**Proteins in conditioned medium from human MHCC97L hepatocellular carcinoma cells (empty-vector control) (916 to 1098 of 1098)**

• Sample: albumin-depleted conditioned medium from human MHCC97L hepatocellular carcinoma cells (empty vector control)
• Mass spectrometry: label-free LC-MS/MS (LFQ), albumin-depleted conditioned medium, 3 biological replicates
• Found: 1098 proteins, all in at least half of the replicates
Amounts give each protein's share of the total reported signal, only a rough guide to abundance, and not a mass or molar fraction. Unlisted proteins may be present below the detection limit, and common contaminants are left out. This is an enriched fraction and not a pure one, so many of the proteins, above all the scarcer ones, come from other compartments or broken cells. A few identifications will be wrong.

{"rank": 916, "gene": "TCOF1", "protein_name": "Treacle protein", "abundance (ppm)": 32, "usual_location": "nucleus and nucleolus"}
{"rank": 917, "gene": "BCAM", "protein_name": "Basal cell adhesion molecule", "abundance (ppm)": 32, "usual_location": "cell membrane"}
{"rank": 918, "gene": "DDX1", "protein_name": "ATP-dependent RNA helicase DDX1", "abundance (ppm)": 32, "usual_location": "nucleus and cytoplasm"}
{"rank": 919, "gene": "AKAP12", "protein_name": "A-kinase anchor protein 12", "abundance (ppm)": 32, "usual_location": "cytoplasm and cell cortex"}
{"rank": 920, "gene": "GALNT1", "protein_name": "Polypeptide N-acetylgalactosaminyltransferase 1", "abundance (ppm)": 32, "usual_location": "Golgi and secreted"}
{"rank": 921, "gene": "ACLY", "protein_name": "ATP-citrate synthase", "abundance (ppm)": 32, "usual_location": "cytoplasm and cytosol"}
{"rank": 922, "gene": "KPNA2", "protein_name": "Importin subunit alpha-1", "abundance (ppm)": 32, "usual_location": "cytoplasm and nucleus"}
{"rank": 923, "gene": "LRP12", "protein_name": "Low-density lipoprotein receptor-related protein 12", "abundance (ppm)": 32, "usual_location": "membrane and coated pit"}
{"rank": 924, "gene": "FAHD2A/FAHD2B", "protein_name": "Oxaloacetate tautomerase FAHD2A, mitochondrial", "abundance (ppm)": 32, "usual_location": "mitochondrion"}
{"rank": 925, "gene": "HGH1", "protein_name": "Protein HGH1 homolog", "abundance (ppm)": 32, "usual_location": ""}
{"rank": 926, "gene": "PLXNB2", "protein_name": "Plexin-B2", "abundance (ppm)": 32, "usual_location": "cell membrane"}
{"rank": 927, "gene": "ANPEP", "protein_name": "Aminopeptidase N", "abundance (ppm)": 32, "usual_location": "cell membrane"}
{"rank": 928, "gene": "RPL14", "protein_name": "Large ribosomal subunit protein eL14", "abundance (ppm)": 31, "usual_location": "cytoplasm"}
{"rank": 929, "gene": "AGA", "protein_name": "N(4)-(beta-N-acetylglucosaminyl)-L-asparaginase", "abundance (ppm)": 31, "usual_location": "lysosome"}
{"rank": 930, "gene": "GRWD1", "protein_name": "Glutamate-rich WD repeat-containing protein 1", "abundance (ppm)": 31, "usual_location": "nucleus and nucleolus"}
{"rank": 931, "gene": "BCAT2", "protein_name": "Branched-chain-amino-acid aminotransferase, mitochondrial", "abundance (ppm)": 31, "usual_location": "mitochondrion"}
{"rank": 932, "gene": "LRPPRC", "protein_name": "Leucine-rich PPR motif-containing protein, mitochondrial", "abundance (ppm)": 30, "usual_location": "mitochondrion and nucleus"}
{"rank": 933, "gene": "XRCC6", "protein_name": "X-ray repair cross-complementing protein 6", "abundance (ppm)": 30, "usual_location": "nucleus and chromosome"}
{"rank": 934, "gene": "EPB41L1", "protein_name": "Band 4.1-like protein 1", "abundance (ppm)": 30, "usual_location": "cytoplasm and cytoskeleton"}
{"rank": 935, "gene": "RANBP3", "protein_name": "Ran-binding protein 3", "abundance (ppm)": 30, "usual_location": "cytoplasm and nucleus"}
{"rank": 936, "gene": "TWF2", "protein_name": "Twinfilin-2", "abundance (ppm)": 30, "usual_location": "cytoplasm and cytoskeleton"}
{"rank": 937, "gene": "ARHGAP1", "protein_name": "Rho GTPase-activating protein 1", "abundance (ppm)": 30, "usual_location": "cytoplasm"}
{"rank": 938, "gene": "CLIP1", "protein_name": "CAP-Gly domain-containing linker protein 1", "abundance (ppm)": 29, "usual_location": "cytoplasm and cytoskeleton"}
{"rank": 939, "gene": "ITGA6", "protein_name": "Integrin alpha-6", "abundance (ppm)": 29, "usual_location": "cell membrane"}
{"rank": 940, "gene": "ARPC1B", "protein_name": "Actin-related protein 2/3 complex subunit 1B", "abundance (ppm)": 29, "usual_location": "cytoplasm and cytoskeleton"}
{"rank": 941, "gene": "RPN2", "protein_name": "Dolichyl-diphosphooligosaccharide--protein glycosyltransferase subunit 2", "abundance (ppm)": 29, "usual_location": "endoplasmic reticulum"}
{"rank": 942, "gene": "MVB12A", "protein_name": "Multivesicular body subunit 12A", "abundance (ppm)": 28, "usual_location": "cytoplasm and nucleus"}
{"rank": 943, "gene": "NOL3", "protein_name": "Nucleolar protein 3", "abundance (ppm)": 28, "usual_location": "nucleus and nucleolus"}
{"rank": 944, "gene": "PSMD1", "protein_name": "26S proteasome non-ATPase regulatory subunit 1", "abundance (ppm)": 28, "usual_location": ""}
{"rank": 945, "gene": "ARPC4", "protein_name": "Actin-related protein 2/3 complex subunit 4", "abundance (ppm)": 28, "usual_location": "cytoplasm and cytoskeleton"}
{"rank": 946, "gene": "PPIL4", "protein_name": "Peptidyl-prolyl cis-trans isomerase-like 4", "abundance (ppm)": 28, "usual_location": "nucleus"}
{"rank": 947, "gene": "RHOA/RHOC", "protein_name": "Transforming protein RhoA", "abundance (ppm)": 28, "usual_location": "cell membrane and cytoplasm"}
{"rank": 948, "gene": "SCRN2", "protein_name": "Secernin-2", "abundance (ppm)": 28, "usual_location": ""}
{"rank": 949, "gene": "UBQLN1", "protein_name": "Ubiquilin-1", "abundance (ppm)": 28, "usual_location": "cytoplasm and nucleus"}
{"rank": 950, "gene": "USP14", "protein_name": "Ubiquitin carboxyl-terminal hydrolase 14", "abundance (ppm)": 28, "usual_location": "cytoplasm and cell membrane"}
{"rank": 951, "gene": "AP3B1", "protein_name": "AP-3 complex subunit beta-1", "abundance (ppm)": 28, "usual_location": "cytoplasmic vesicle and clathrin-coated vesicle membrane"}
{"rank": 952, "gene": "SLC44A1", "protein_name": "Choline transporter-like protein 1", "abundance (ppm)": 27, "usual_location": "cell membrane and mitochondrion"}
{"rank": 953, "gene": "EPS15L1", "protein_name": "Epidermal growth factor receptor substrate 15-like 1", "abundance (ppm)": 27, "usual_location": "cell membrane and nucleus"}
{"rank": 954, "gene": "PSMD11", "protein_name": "26S proteasome non-ATPase regulatory subunit 11", "abundance (ppm)": 27, "usual_location": "nucleus and cytoplasm"}
{"rank": 955, "gene": "PSMC2", "protein_name": "26S proteasome regulatory subunit 7", "abundance (ppm)": 27, "usual_location": "cytoplasm"}
{"rank": 956, "gene": "SIL1", "protein_name": "Nucleotide exchange factor SIL1", "abundance (ppm)": 27, "usual_location": "endoplasmic reticulum"}
{"rank": 957, "gene": "HGS", "protein_name": "Hepatocyte growth factor-regulated tyrosine kinase substrate", "abundance (ppm)": 26, "usual_location": "cytoplasm and early endosome membrane"}
{"rank": 958, "gene": "HNMT", "protein_name": "Histamine N-methyltransferase", "abundance (ppm)": 26, "usual_location": "cytoplasm"}
{"rank": 959, "gene": "PON2", "protein_name": "Serum paraoxonase/arylesterase 2", "abundance (ppm)": 26, "usual_location": "membrane"}
{"rank": 960, "gene": "AKAP1", "protein_name": "A-kinase anchor protein 1, mitochondrial", "abundance (ppm)": 26, "usual_location": "mitochondrion"}
{"rank": 961, "gene": "COPA", "protein_name": "Coatomer subunit alpha", "abundance (ppm)": 26, "usual_location": "cytoplasm and Golgi"}
{"rank": 962, "gene": "QSOX1", "protein_name": "Sulfhydryl oxidase 1", "abundance (ppm)": 26, "usual_location": "Golgi and secreted"}
{"rank": 963, "gene": "RPL27", "protein_name": "Large ribosomal subunit protein eL27", "abundance (ppm)": 25, "usual_location": "cytoplasm and cytosol"}
{"rank": 964, "gene": "SEMA7A", "protein_name": "Semaphorin-7A", "abundance (ppm)": 25, "usual_location": "cell membrane"}
{"rank": 965, "gene": "GRPEL1", "protein_name": "GrpE protein homolog 1, mitochondrial", "abundance (ppm)": 25, "usual_location": "mitochondrion"}
{"rank": 966, "gene": "YKT6", "protein_name": "Synaptobrevin homolog YKT6", "abundance (ppm)": 25, "usual_location": "cytoplasm and cytosol"}
{"rank": 967, "gene": "RPL5", "protein_name": "Large ribosomal subunit protein uL18", "abundance (ppm)": 25, "usual_location": "cytoplasm and nucleus"}
{"rank": 968, "gene": "AGFG1", "protein_name": "Arf-GAP domain and FG repeat-containing protein 1", "abundance (ppm)": 25, "usual_location": "nucleus and cytoplasmic vesicle"}
{"rank": 969, "gene": "SEC31A", "protein_name": "Protein transport protein Sec31A", "abundance (ppm)": 25, "usual_location": "cytoplasm and cytoplasmic vesicle"}
{"rank": 970, "gene": "NUDT9", "protein_name": "ADP-ribose pyrophosphatase, mitochondrial", "abundance (ppm)": 24, "usual_location": "mitochondrion"}
{"rank": 971, "gene": "PPP1R18", "protein_name": "Phostensin", "abundance (ppm)": 24, "usual_location": "cytoplasm and cytoskeleton"}
{"rank": 972, "gene": "PGM2L1", "protein_name": "Glucose 1,6-bisphosphate synthase", "abundance (ppm)": 24, "usual_location": "cytoplasm and cytosol"}
{"rank": 973, "gene": "RP2", "protein_name": "Protein XRP2", "abundance (ppm)": 24, "usual_location": "cell membrane and cell projection"}
{"rank": 974, "gene": "UGGT1", "protein_name": "UDP-glucose:glycoprotein glucosyltransferase 1", "abundance (ppm)": 24, "usual_location": "endoplasmic reticulum"}
{"rank": 975, "gene": "IARS2", "protein_name": "Isoleucine--tRNA ligase, mitochondrial", "abundance (ppm)": 24, "usual_location": "mitochondrion"}
{"rank": 976, "gene": "DDR1", "protein_name": "Epithelial discoidin domain-containing receptor 1", "abundance (ppm)": 24, "usual_location": "cell membrane and secreted"}
{"rank": 977, "gene": "PDE6D", "protein_name": "Retinal rod rhodopsin-sensitive cGMP 3',5'-cyclic phosphodiesterase subunit delta", "abundance (ppm)": 23, "usual_location": "cytoplasm and cytosol"}
{"rank": 978, "gene": "PAG1", "protein_name": "Phosphoprotein associated with glycosphingolipid-enriched microdomains 1", "abundance (ppm)": 23, "usual_location": "cell membrane"}
{"rank": 979, "gene": "EIPR1", "protein_name": "EARP and GARP complex-interacting protein 1", "abundance (ppm)": 23, "usual_location": "Golgi"}
{"rank": 980, "gene": "HSPBP1", "protein_name": "Hsp70-binding protein 1", "abundance (ppm)": 23, "usual_location": ""}
{"rank": 981, "gene": "VDAC1", "protein_name": "Non-selective voltage-gated ion channel VDAC1", "abundance (ppm)": 23, "usual_location": "mitochondrion and cell membrane"}
{"rank": 982, "gene": "CDHR2", "protein_name": "Cadherin-related family member 2", "abundance (ppm)": 23, "usual_location": "apical cell membrane and cell projection"}
{"rank": 983, "gene": "PCDH1", "protein_name": "Protocadherin-1", "abundance (ppm)": 23, "usual_location": "cell junction and cell membrane"}
{"rank": 984, "gene": "DCK", "protein_name": "Deoxycytidine kinase", "abundance (ppm)": 23, "usual_location": "nucleus"}
{"rank": 985, "gene": "PAFAH1B1", "protein_name": "Platelet-activating factor acetylhydrolase IB subunit beta", "abundance (ppm)": 23, "usual_location": "cytoplasm and cytoskeleton"}
{"rank": 986, "gene": "BIN1", "protein_name": "Myc box-dependent-interacting protein 1", "abundance (ppm)": 23, "usual_location": "nucleus and cytoplasm"}
{"rank": 987, "gene": "CHCHD2/CHCHD2P9", "protein_name": "Coiled-coil-helix-coiled-coil-helix domain-containing protein 2", "abundance (ppm)": 23, "usual_location": "nucleus and mitochondrion"}
{"rank": 988, "gene": "DAP", "protein_name": "Death-associated protein 1", "abundance (ppm)": 22, "usual_location": ""}
{"rank": 989, "gene": "CD55", "protein_name": "Complement decay-accelerating factor", "abundance (ppm)": 22, "usual_location": "cell membrane and secreted"}
{"rank": 990, "gene": "GRHPR", "protein_name": "Glyoxylate reductase/hydroxypyruvate reductase", "abundance (ppm)": 22, "usual_location": ""}
{"rank": 991, "gene": "COPB1", "protein_name": "Coatomer subunit beta", "abundance (ppm)": 22, "usual_location": "cytoplasm and Golgi"}
{"rank": 992, "gene": "RALA", "protein_name": "Ras-related protein Ral-A", "abundance (ppm)": 22, "usual_location": "cell membrane and cleavage furrow"}
{"rank": 993, "gene": "SF3B3", "protein_name": "Splicing factor 3B subunit 3", "abundance (ppm)": 22, "usual_location": "nucleus"}
{"rank": 994, "gene": "DUSP3", "protein_name": "Dual specificity protein phosphatase 3", "abundance (ppm)": 22, "usual_location": "nucleus and cytoplasm"}
{"rank": 995, "gene": "EMD", "protein_name": "Emerin", "abundance (ppm)": 22, "usual_location": "nucleus"}
{"rank": 996, "gene": "PUS7", "protein_name": "Pseudouridylate synthase 7 homolog", "abundance (ppm)": 21, "usual_location": "nucleus"}
{"rank": 997, "gene": "PODXL", "protein_name": "Podocalyxin", "abundance (ppm)": 21, "usual_location": "apical cell membrane and cell projection"}
{"rank": 998, "gene": "EIF3I", "protein_name": "Eukaryotic translation initiation factor 3 subunit I", "abundance (ppm)": 21, "usual_location": "cytoplasm"}
{"rank": 999, "gene": "WFS1", "protein_name": "Wolframin", "abundance (ppm)": 21, "usual_location": "endoplasmic reticulum and cytoplasmic vesicle"}
{"rank": 1000, "gene": "LTBP1", "protein_name": "Latent-transforming growth factor beta-binding protein 1", "abundance (ppm)": 21, "usual_location": "secreted and extracellular space"}
{"rank": 1001, "gene": "FNBP4", "protein_name": "Formin-binding protein 4", "abundance (ppm)": 21, "usual_location": ""}
{"rank": 1002, "gene": "CSTF1", "protein_name": "Cleavage stimulation factor subunit 1", "abundance (ppm)": 21, "usual_location": "nucleus"}
{"rank": 1003, "gene": "TJP1", "protein_name": "Tight junction protein 1", "abundance (ppm)": 20, "usual_location": "cell membrane and cell junction"}
{"rank": 1004, "gene": "S100A6", "protein_name": "Protein S100-A6", "abundance (ppm)": 20, "usual_location": "nucleus and cytoplasm"}
{"rank": 1005, "gene": "TRAP1", "protein_name": "Heat shock protein 75 kDa, mitochondrial", "abundance (ppm)": 20, "usual_location": "mitochondrion"}
{"rank": 1006, "gene": "NDRG3", "protein_name": "Protein NDRG3", "abundance (ppm)": 20, "usual_location": ""}
{"rank": 1007, "gene": "PSMD14", "protein_name": "26S proteasome non-ATPase regulatory subunit 14", "abundance (ppm)": 20, "usual_location": ""}
{"rank": 1008, "gene": "EHBP1L1", "protein_name": "EH domain-binding protein 1-like protein 1", "abundance (ppm)": 20, "usual_location": "endosome"}
{"rank": 1009, "gene": "NADSYN1", "protein_name": "Glutamine-dependent NAD(+) synthetase", "abundance (ppm)": 19, "usual_location": ""}
{"rank": 1010, "gene": "ATP6V1C1", "protein_name": "V-type proton ATPase subunit C 1", "abundance (ppm)": 19, "usual_location": "cytoplasmic vesicle and secretory vesicle"}
{"rank": 1011, "gene": "CPNE3", "protein_name": "Copine-3", "abundance (ppm)": 19, "usual_location": "nucleus and cytoplasm"}
{"rank": 1012, "gene": "DSP", "protein_name": "Desmoplakin", "abundance (ppm)": 19, "usual_location": "cell junction and desmosome"}
{"rank": 1013, "gene": "PARP4", "protein_name": "Protein mono-ADP-ribosyltransferase PARP4", "abundance (ppm)": 19, "usual_location": "cytoplasm and nucleus"}
{"rank": 1014, "gene": "EPRS1", "protein_name": "Bifunctional glutamate/proline--tRNA ligase", "abundance (ppm)": 19, "usual_location": "cytoplasm and cytosol"}
{"rank": 1015, "gene": "NES", "protein_name": "Nestin", "abundance (ppm)": 19, "usual_location": ""}
{"rank": 1016, "gene": "PPA2", "protein_name": "Inorganic pyrophosphatase 2, mitochondrial", "abundance (ppm)": 19, "usual_location": "mitochondrion"}
{"rank": 1017, "gene": "PSMD13", "protein_name": "26S proteasome non-ATPase regulatory subunit 13", "abundance (ppm)": 18, "usual_location": ""}
{"rank": 1018, "gene": "MAPRE1", "protein_name": "Microtubule-associated protein RP/EB family member 1", "abundance (ppm)": 18, "usual_location": "cytoplasm and cytoskeleton"}
{"rank": 1019, "gene": "VCAN", "protein_name": "Versican core protein", "abundance (ppm)": 18, "usual_location": "secreted and extracellular space"}
{"rank": 1020, "gene": "DYNC1LI1", "protein_name": "Cytoplasmic dynein 1 light intermediate chain 1", "abundance (ppm)": 18, "usual_location": "cytoplasm and chromosome"}
{"rank": 1021, "gene": "CUL5", "protein_name": "Cullin-5", "abundance (ppm)": 18, "usual_location": "nucleus"}
{"rank": 1022, "gene": "EIF4G2", "protein_name": "Eukaryotic translation initiation factor 4 gamma 2", "abundance (ppm)": 18, "usual_location": ""}
{"rank": 1023, "gene": "SNRNP200", "protein_name": "U5 small nuclear ribonucleoprotein 200 kDa helicase", "abundance (ppm)": 18, "usual_location": "nucleus"}
{"rank": 1024, "gene": "HNRNPC/HNRNPCL4/HNRNPCL1/…", "protein_name": "Heterogeneous nuclear ribonucleoproteins C1/C2", "abundance (ppm)": 18, "usual_location": "nucleus"}
{"rank": 1025, "gene": "RPL7A", "protein_name": "Large ribosomal subunit protein eL8", "abundance (ppm)": 18, "usual_location": "cytoplasm"}
{"rank": 1026, "gene": "PTPN12", "protein_name": "Tyrosine-protein phosphatase non-receptor type 12", "abundance (ppm)": 18, "usual_location": "cytoplasm and cell junction"}
{"rank": 1027, "gene": "C5orf22", "protein_name": "UPF0489 protein C5orf22", "abundance (ppm)": 18, "usual_location": ""}
{"rank": 1028, "gene": "RAB11FIP1", "protein_name": "Rab11 family-interacting protein 1", "abundance (ppm)": 18, "usual_location": "recycling endosome and cytoplasmic vesicle"}
{"rank": 1029, "gene": "DIDO1", "protein_name": "Death-inducer obliterator 1", "abundance (ppm)": 18, "usual_location": "cytoplasm and nucleus"}
{"rank": 1030, "gene": "ATP5F1A", "protein_name": "ATP synthase F(1) complex subunit alpha, mitochondrial", "abundance (ppm)": 18, "usual_location": "mitochondrion and cell membrane"}
{"rank": 1031, "gene": "CRYM", "protein_name": "Ketimine reductase mu-crystallin", "abundance (ppm)": 18, "usual_location": "cytoplasm"}
{"rank": 1032, "gene": "HPCAL1/HPCA", "protein_name": "Hippocalcin-like protein 1", "abundance (ppm)": 18, "usual_location": "membrane"}
{"rank": 1033, "gene": "ST13P4/ST13/ST13P5", "protein_name": "Putative protein FAM10A4", "abundance (ppm)": 18, "usual_location": "cytoplasm"}
{"rank": 1034, "gene": "CYB5A", "protein_name": "Cytochrome b5", "abundance (ppm)": 18, "usual_location": "endoplasmic reticulum and microsome membrane"}
{"rank": 1035, "gene": "GSKIP", "protein_name": "GSK3B-interacting protein", "abundance (ppm)": 18, "usual_location": "cytoplasm and nucleus"}
{"rank": 1036, "gene": "ACTR2", "protein_name": "Actin-related protein 2", "abundance (ppm)": 17, "usual_location": "cytoplasm and cytoskeleton"}
{"rank": 1037, "gene": "CREG1", "protein_name": "Protein CREG1", "abundance (ppm)": 17, "usual_location": "secreted"}
{"rank": 1038, "gene": "F11R", "protein_name": "Junctional adhesion molecule A", "abundance (ppm)": 17, "usual_location": "cell junction and tight junction"}
{"rank": 1039, "gene": "PSMB9", "protein_name": "Proteasome subunit beta type-9", "abundance (ppm)": 17, "usual_location": "cytoplasm and nucleus"}
{"rank": 1040, "gene": "SLC4A2", "protein_name": "Anion exchange protein 2", "abundance (ppm)": 17, "usual_location": "apical cell membrane and basolateral cell membrane"}
{"rank": 1041, "gene": "ETFB", "protein_name": "Electron transfer flavoprotein subunit beta", "abundance (ppm)": 17, "usual_location": "mitochondrion"}
{"rank": 1042, "gene": "HLA-C", "protein_name": "HLA class I histocompatibility antigen, C alpha chain", "abundance (ppm)": 17, "usual_location": "cell membrane and endoplasmic reticulum"}
{"rank": 1043, "gene": "SNRPA1", "protein_name": "U2 small nuclear ribonucleoprotein A'", "abundance (ppm)": 17, "usual_location": "nucleus"}
{"rank": 1044, "gene": "NECTIN1", "protein_name": "Nectin-1", "abundance (ppm)": 17, "usual_location": "cell membrane and cell junction"}
{"rank": 1045, "gene": "TIMM8A", "protein_name": "Mitochondrial import inner membrane translocase subunit Tim8 A", "abundance (ppm)": 17, "usual_location": "mitochondrion"}
{"rank": 1046, "gene": "BAIAP2L1", "protein_name": "BAR/IMD domain-containing adapter protein 2-like 1", "abundance (ppm)": 17, "usual_location": "cytoplasm and cytoskeleton"}
{"rank": 1047, "gene": "BCAR1", "protein_name": "Breast cancer anti-estrogen resistance protein 1", "abundance (ppm)": 17, "usual_location": "cell junction and focal adhesion"}
{"rank": 1048, "gene": "EGFR", "protein_name": "Epidermal growth factor receptor", "abundance (ppm)": 16, "usual_location": "cell membrane and endoplasmic reticulum"}
{"rank": 1049, "gene": "CAPRIN1", "protein_name": "Caprin-1", "abundance (ppm)": 16, "usual_location": "cytoplasm and cytoplasmic ribonucleoprotein granule"}
{"rank": 1050, "gene": "RPS14", "protein_name": "Small ribosomal subunit protein uS11", "abundance (ppm)": 16, "usual_location": "cytoplasm and nucleus"}
{"rank": 1051, "gene": "CADM4", "protein_name": "Cell adhesion molecule 4", "abundance (ppm)": 16, "usual_location": "membrane"}
{"rank": 1052, "gene": "SARNP", "protein_name": "SAP domain-containing ribonucleoprotein", "abundance (ppm)": 16, "usual_location": "nucleus"}
{"rank": 1053, "gene": "ATP6V1A", "protein_name": "V-type proton ATPase catalytic subunit A", "abundance (ppm)": 16, "usual_location": "cytoplasm and cytosol"}
{"rank": 1054, "gene": "MIA3", "protein_name": "Transport and Golgi organization protein 1 homolog", "abundance (ppm)": 16, "usual_location": "endoplasmic reticulum"}
{"rank": 1055, "gene": "SLC9A1", "protein_name": "Sodium/hydrogen exchanger 1", "abundance (ppm)": 15, "usual_location": "cell membrane and basolateral cell membrane"}
{"rank": 1056, "gene": "IL13RA1", "protein_name": "Interleukin-13 receptor subunit alpha-1", "abundance (ppm)": 15, "usual_location": "membrane"}
{"rank": 1057, "gene": "AIMP1", "protein_name": "Aminoacyl tRNA synthase complex-interacting multifunctional protein 1", "abundance (ppm)": 15, "usual_location": "nucleus and cytoplasm"}
{"rank": 1058, "gene": "HNRNPM", "protein_name": "Heterogeneous nuclear ribonucleoprotein M", "abundance (ppm)": 15, "usual_location": "nucleus and nucleolus"}
{"rank": 1059, "gene": "ACAT1", "protein_name": "Acetyl-CoA acetyltransferase, mitochondrial", "abundance (ppm)": 15, "usual_location": "mitochondrion"}
{"rank": 1060, "gene": "DPP7", "protein_name": "Dipeptidyl peptidase 2", "abundance (ppm)": 15, "usual_location": "lysosome and cytoplasmic vesicle"}
{"rank": 1061, "gene": "PLPBP", "protein_name": "Pyridoxal phosphate homeostasis protein", "abundance (ppm)": 15, "usual_location": ""}
{"rank": 1062, "gene": "DNAJC9", "protein_name": "DnaJ homolog subfamily C member 9", "abundance (ppm)": 15, "usual_location": "nucleus and cytoplasm"}
{"rank": 1063, "gene": "RABGGTA", "protein_name": "Geranylgeranyl transferase type-2 subunit alpha", "abundance (ppm)": 15, "usual_location": ""}
{"rank": 1064, "gene": "IL1RAP", "protein_name": "Interleukin-1 receptor accessory protein", "abundance (ppm)": 15, "usual_location": "cell membrane and secreted"}
{"rank": 1065, "gene": "ARPC3", "protein_name": "Actin-related protein 2/3 complex subunit 3", "abundance (ppm)": 14, "usual_location": "cytoplasm and cytoskeleton"}
{"rank": 1066, "gene": "RPL23", "protein_name": "Large ribosomal subunit protein uL14", "abundance (ppm)": 14, "usual_location": "cytoplasm"}
{"rank": 1067, "gene": "NEDD4L", "protein_name": "E3 ubiquitin-protein ligase NEDD4-like", "abundance (ppm)": 14, "usual_location": "cytoplasm and Golgi"}
{"rank": 1068, "gene": "NOP2", "protein_name": "28S rRNA (cytosine(4447)-C(5))-methyltransferase", "abundance (ppm)": 14, "usual_location": "nucleus and nucleolus"}
{"rank": 1069, "gene": "CPOX", "protein_name": "Oxygen-dependent coproporphyrinogen-III oxidase, mitochondrial", "abundance (ppm)": 14, "usual_location": "mitochondrion"}
{"rank": 1070, "gene": "MCM6", "protein_name": "DNA replication licensing factor MCM6", "abundance (ppm)": 14, "usual_location": "nucleus and chromosome"}
{"rank": 1071, "gene": "TLN1", "protein_name": "Talin-1", "abundance (ppm)": 14, "usual_location": "cell projection and ruffle membrane"}
{"rank": 1072, "gene": "NUDC", "protein_name": "Nuclear migration protein nudC", "abundance (ppm)": 13, "usual_location": "cytoplasm and cytoskeleton"}
{"rank": 1073, "gene": "CIAPIN1", "protein_name": "Anamorsin", "abundance (ppm)": 13, "usual_location": "cytoplasm and nucleus"}
{"rank": 1074, "gene": "RPS18", "protein_name": "Small ribosomal subunit protein uS13", "abundance (ppm)": 13, "usual_location": "cytoplasm"}
{"rank": 1075, "gene": "KIRREL1", "protein_name": "Kin of IRRE-like protein 1", "abundance (ppm)": 12, "usual_location": "cell membrane"}
{"rank": 1076, "gene": "LAMTOR1", "protein_name": "Ragulator complex protein LAMTOR1", "abundance (ppm)": 11, "usual_location": "lysosome and late endosome membrane"}
{"rank": 1077, "gene": "ZNRD2", "protein_name": "Protein ZNRD2", "abundance (ppm)": 11, "usual_location": "cytoplasm"}
{"rank": 1078, "gene": "TSEN15", "protein_name": "tRNA-splicing endonuclease subunit Sen15", "abundance (ppm)": 11, "usual_location": "nucleus and nucleolus"}
{"rank": 1079, "gene": "PPP2R5D", "protein_name": "Serine/threonine-protein phosphatase 2A 56 kDa regulatory subunit delta isoform", "abundance (ppm)": 11, "usual_location": "cytoplasm and nucleus"}
{"rank": 1080, "gene": "PRPF19", "protein_name": "Pre-mRNA-processing factor 19", "abundance (ppm)": 11, "usual_location": "nucleus and nucleoplasm"}
{"rank": 1081, "gene": "ATG3", "protein_name": "Ubiquitin-like-conjugating enzyme ATG3", "abundance (ppm)": 11, "usual_location": "cytoplasm"}
{"rank": 1082, "gene": "GLUD1/GLUD2", "protein_name": "Glutamate dehydrogenase 1, mitochondrial", "abundance (ppm)": 10, "usual_location": "mitochondrion and endoplasmic reticulum"}
{"rank": 1083, "gene": "ADK", "protein_name": "Adenosine kinase", "abundance (ppm)": 10, "usual_location": "nucleus and cytoplasm"}
{"rank": 1084, "gene": "ATP6V1B2", "protein_name": "V-type proton ATPase subunit B, brain isoform", "abundance (ppm)": 9.9, "usual_location": "apical cell membrane and melanosome"}
{"rank": 1085, "gene": "MACF1", "protein_name": "Microtubule-actin cross-linking factor 1, isoforms 1/2/3/4/5", "abundance (ppm)": 9.7, "usual_location": "cytoplasm and cytoskeleton"}
{"rank": 1086, "gene": "MDC1", "protein_name": "Mediator of DNA damage checkpoint protein 1", "abundance (ppm)": 9.7, "usual_location": "nucleus and chromosome"}
{"rank": 1087, "gene": "AASDHPPT", "protein_name": "L-aminoadipate-semialdehyde dehydrogenase-phosphopantetheinyl transferase", "abundance (ppm)": 9.4, "usual_location": "cytoplasm and cytosol"}
{"rank": 1088, "gene": "SEC24C", "protein_name": "Protein transport protein Sec24C", "abundance (ppm)": 9.2, "usual_location": "cytoplasmic vesicle and copii-coated vesicle membrane"}
{"rank": 1089, "gene": "DYNC1H1", "protein_name": "Cytoplasmic dynein 1 heavy chain 1", "abundance (ppm)": 8.9, "usual_location": "cytoplasm and cytoskeleton"}
{"rank": 1090, "gene": "AEBP2", "protein_name": "Zinc finger protein AEBP2", "abundance (ppm)": 8.8, "usual_location": "nucleus"}
{"rank": 1091, "gene": "APMAP", "protein_name": "Adipocyte plasma membrane-associated protein", "abundance (ppm)": 8.4, "usual_location": "membrane"}
{"rank": 1092, "gene": "SORT1", "protein_name": "Sortilin", "abundance (ppm)": 7.9, "usual_location": "Golgi and endosome membrane"}
{"rank": 1093, "gene": "COPS2", "protein_name": "COP9 signalosome complex subunit 2", "abundance (ppm)": 7.7, "usual_location": "cytoplasm and nucleus"}
{"rank": 1094, "gene": "HIP1R", "protein_name": "Huntingtin-interacting protein 1-related protein", "abundance (ppm)": 7.4, "usual_location": "cytoplasm and perinuclear region"}
{"rank": 1095, "gene": "ITGB4", "protein_name": "Integrin beta-4", "abundance (ppm)": 7.2, "usual_location": "cell membrane and cell junction"}
{"rank": 1096, "gene": "CDCA3", "protein_name": "Cell division cycle-associated protein 3", "abundance (ppm)": 7, "usual_location": "cytoplasm and cytosol"}
{"rank": 1097, "gene": "EPHB4", "protein_name": "Ephrin type-B receptor 4", "abundance (ppm)": 6.9, "usual_location": "cell membrane"}
{"rank": 1098, "gene": "EIF2S3/EIF2S3B", "protein_name": "Eukaryotic translation initiation factor 2 subunit 3", "abundance (ppm)": 4.1, "usual_location": "cytoplasm and cytosol"}